Sus scrofa NP_001116644.1 (glycogen phosphorylase, liver form)

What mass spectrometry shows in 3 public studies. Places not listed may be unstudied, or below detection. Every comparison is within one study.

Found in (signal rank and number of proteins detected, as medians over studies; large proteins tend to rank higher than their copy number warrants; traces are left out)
muscle satellite cells	#720 of 2700 (1 study)
heart	#800 of 1700 (1 study)
skeletal muscle	#920 of 2100 (1 study)